Protein abundance in Saccharomyces cerevisiae cells grown with or without homocysteine (1 to 260 of 782)

Baker's yeast cells were metabolically labelled with heavy or light lysine (SILAC) and grown with or without added homocysteine, then digested and analysed by LC-MS/MS. Homocysteine is a sulfur amino acid made during methionine metabolism, and excess levels inhibit growth. Its reactive thioester form, homocysteine thiolactone, can attach to lysine side chains (N-homocysteinylation). The abundances here pool treated and untreated cells, so they describe the yeast proteome as a whole and not either condition alone.

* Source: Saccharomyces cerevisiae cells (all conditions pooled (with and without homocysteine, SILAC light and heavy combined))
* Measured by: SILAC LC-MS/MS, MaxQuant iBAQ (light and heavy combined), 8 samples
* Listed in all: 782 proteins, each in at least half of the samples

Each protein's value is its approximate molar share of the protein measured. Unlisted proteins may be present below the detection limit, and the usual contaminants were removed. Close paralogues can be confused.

| Gene | Abundance (%) |
| --- | --- |
| TDH3 | 9.7 |
| ENO2 | 4.7 |
| PDC1 | 3.4 |
| PGK1 | 3.3 |
| GPM1 | 2.6 |
| FBA1 | 2.4 |
| ADH1 | 2.1 |
| AHP1 | 1.6 |
| RPL25 | 1.6 |
| ZEO1 | 1.4 |
| RPL35B/RPL35A | 1.4 |
| HYP2 | 1.3 |
| TPI1 | 1.3 |
| CPR1 | 1.2 |
| IPP1 | 1.1 |
| STM1 | 1 |
| CDC19 | 1 |
| HSP12 | 1 |
| MET6 | 0.97 |
| EFB1 | 0.94 |
| SSA2 | 0.91 |
| RPS15 | 0.87 |
| PGI1 | 0.84 |
| RPL19B/RPL19A | 0.8 |
| RPP2B | 0.77 |
| RPS30B/RPS30A | 0.76 |
| RPS1A | 0.75 |
| RPL8B | 0.74 |
| RPL36B | 0.73 |
| RPS11B/RPS11A | 0.73 |
| RPP2A | 0.72 |
| RPS26A | 0.7 |
| MET17 | 0.68 |
| RPL7A | 0.68 |
| RPS25B | 0.66 |
| RPS20 | 0.66 |
| RPS19B/RPS19A | 0.65 |
| RPS27B/RPS27A | 0.62 |
| RPL24B | 0.59 |
| RPL28 | 0.58 |
| ARG1 | 0.57 |
| RPL17A | 0.56 |
| RPL11B/RPL11A | 0.55 |
| RPL2B/RPL2A | 0.53 |
| TDH2 | 0.51 |
| TPM1 | 0.49 |
| RPS2 | 0.49 |
| RPL27A/RPL27B | 0.46 |
| RPS17B/RPS17A | 0.46 |
| SSB2/SSB1 | 0.46 |
| ILV5 | 0.45 |
| GPP1 | 0.44 |
| ENO1 | 0.43 |
| RPS7A | 0.43 |
| RPS8B/RPS8A | 0.42 |
| RPL32 | 0.41 |
| RPS24B/RPS24A | 0.41 |
| RPS31/UBI4 | 0.4 |
| RPS16B/RPS16A | 0.4 |
| RPL29 | 0.39 |
| RPL31A | 0.39 |
| MMF1 | 0.38 |
| RPS23B/RPS23A | 0.36 |
| RPL38 | 0.36 |
| RPL4A | 0.36 |
| RPL6B | 0.36 |
| RPL26A | 0.35 |
| TEF1 | 0.35 |
| SAH1 | 0.34 |
| EGD2 | 0.34 |
| HSP10 | 0.34 |
| RPL37A | 0.33 |
| ALD6 | 0.32 |
| RPP1A | 0.32 |
| SHM2 | 0.32 |
| RPL9A | 0.31 |
| ACB1 | 0.31 |
| RPL21A | 0.31 |
| RPS6B/RPS6A | 0.3 |
| TAL1 | 0.3 |
| TDH1 | 0.29 |
| COF1 | 0.28 |
| GDH1 | 0.28 |
| RPL3 | 0.28 |
| TMA19 | 0.27 |
| TRX2 | 0.27 |
| TMA7 | 0.26 |
| TSA1 | 0.26 |
| RPS7B | 0.25 |
| RPL5 | 0.25 |
| RPS10A/RPS10B | 0.25 |
| GND1 | 0.24 |
| URA1 | 0.24 |
| GCV3 | 0.24 |
| RPS29A | 0.24 |
| RPS3 | 0.24 |
| RPL16B | 0.23 |
| HIS4 | 0.23 |
| HOM6 | 0.23 |
| RPL1B/RPL1A | 0.23 |
| RPL15A/RPL15B | 0.22 |
| RPS12 | 0.22 |
| YLR179C | 0.22 |
| VMA10 | 0.21 |
| HXK2 | 0.21 |
| PSA1 | 0.21 |
| RPL6A | 0.2 |
| RPL13B | 0.2 |
| HOM2 | 0.2 |
| SOD1 | 0.2 |
| EGD1 | 0.2 |
| TKL1 | 0.2 |
| RPL12B/RPL12A | 0.2 |
| RPS18B/RPS18A | 0.2 |
| RPS5 | 0.19 |
| ADO1 | 0.19 |
| CYS3 | 0.19 |
| ASC1 | 0.18 |
| SAM2 | 0.18 |
| RPL14B | 0.18 |
| CYS4 | 0.17 |
| RPS14A/RPS14B | 0.17 |
| RPL42B/RPL42A | 0.17 |
| THR4 | 0.16 |
| RPL8A | 0.16 |
| RPP1B | 0.16 |
| GLN1 | 0.16 |
| IMD3 | 0.15 |
| SSC1 | 0.15 |
| RPL30 | 0.15 |
| BMH1 | 0.15 |
| ACP1 | 0.13 |
| AAT2 | 0.13 |
| RPL34A/RPL34B | 0.13 |
| LEU1 | 0.13 |
| RPS9B | 0.13 |
| SES1 | 0.12 |
| YGP1 | 0.12 |
| RPL16A | 0.12 |
| RPL36A | 0.12 |
| ACO1 | 0.12 |
| RPL10 | 0.12 |
| GUK1 | 0.12 |
| SAM1 | 0.12 |
| SER1 | 0.12 |
| OYE2 | 0.11 |
| PBI2 | 0.11 |
| DUG1 | 0.11 |
| ADK1 | 0.11 |
| CMD1 | 0.1 |
| RPS21B/RPS21A | 0.1 |
| DDR48 | 0.1 |
| MLC1 | 0.1 |
| HSP60 | 0.1 |
| DPS1 | 0.1 |
| RPL33A | 0.099 |
| HMF1 | 0.099 |
| IDP1 | 0.098 |
| ARG4 | 0.098 |
| RPS4B/RPS4A | 0.097 |
| DED81 | 0.095 |
| RPS26B | 0.095 |
| ADE17 | 0.094 |
| ADE13 | 0.093 |
| RPS22B/RPS22A | 0.093 |
| ACT1 | 0.093 |
| NHP6A | 0.093 |
| SSA1 | 0.092 |
| RPL20B/RPL20A | 0.092 |
| YDL124W | 0.091 |
| STI1 | 0.091 |
| YBR085C-A | 0.09 |
| YMR226C | 0.09 |
| ERG20 | 0.09 |
| RPS1B | 0.089 |
| ASN1 | 0.089 |
| GRX1 | 0.089 |
| ARO2 | 0.089 |
| PDC5 | 0.087 |
| SGT2 | 0.086 |
| VMA4 | 0.085 |
| FAS2 | 0.085 |
| ADE3 | 0.084 |
| MBF1 | 0.084 |
| ALA1 | 0.081 |
| NOT3 | 0.08 |
| HCR1 | 0.08 |
| GRX2 | 0.08 |
| ARO8 | 0.08 |
| TIF11 | 0.079 |
| RPL18B/RPL18A | 0.078 |
| RPL24A | 0.077 |
| TRR1 | 0.077 |
| TYS1 | 0.076 |
| ADH3 | 0.076 |
| YRB1 | 0.076 |
| HSP26 | 0.076 |
| APE3 | 0.075 |
| FPR1 | 0.074 |
| SSE1 | 0.074 |
| TRX1 | 0.073 |
| ZUO1 | 0.073 |
| ILV3 | 0.072 |
| ARO4 | 0.069 |
| CLC1 | 0.069 |
| PRO2 | 0.069 |
| GRS1 | 0.069 |
| RPL23B/RPL23A | 0.068 |
| TPM2 | 0.067 |
| HXK1 | 0.066 |
| RPS13 | 0.066 |
| PDX3 | 0.066 |
| PDI1 | 0.065 |
| GPD1 | 0.065 |
| RPL22A | 0.064 |
| MDH1 | 0.064 |
| ABF2 | 0.064 |
| SMT3 | 0.064 |
| YNL134C | 0.062 |
| EFT1 | 0.06 |
| RPL26B | 0.06 |
| ERG10 | 0.059 |
| PNC1 | 0.058 |
| WTM1 | 0.058 |
| ERG13 | 0.057 |
| DLD3 | 0.056 |
| MRP8 | 0.056 |
| PRO3 | 0.056 |
| HNT1 | 0.052 |
| BAT1 | 0.052 |
| ARC1 | 0.051 |
| GPP2 | 0.05 |
| RPL37B | 0.049 |
| DEF1 | 0.049 |
| CPR3 | 0.048 |
| CPR5 | 0.048 |
| PFK2 | 0.047 |
| RTC3 | 0.047 |
| YRA1 | 0.047 |
| KRS1 | 0.047 |
| RIM1 | 0.047 |
| FRD1 | 0.046 |
| FRS2 | 0.046 |
| RNR4 | 0.046 |
| CDC60 | 0.045 |
| FAS1 | 0.045 |
| ARG7 | 0.044 |
| VAS1 | 0.044 |
| ILV2 | 0.043 |
| PAB1 | 0.043 |
| HIS1 | 0.043 |
| RBL2 | 0.042 |
| YPR1 | 0.042 |
| ARO3 | 0.042 |
| RPS0A | 0.042 |
| ALD5 | 0.041 |
| KAR2 | 0.041 |
| CIT1 | 0.041 |
| YMR315W | 0.04 |
| SSZ1 | 0.04 |

Glycolytic and fermentative enzymes lead the list, with TDH3, ENO2, PDC1, PGK1 and ADH1 near the top, as expected for yeast growing on glucose, followed by many cytosolic ribosomal proteins. The methionine-pathway enzymes MET6 (methionine synthase, which uses homocysteine as substrate) and MET17 (homocysteine/cysteine synthase) are also among the most abundant proteins. Because treated and untreated cells are combined, any homocysteine-induced shifts are blended into these values.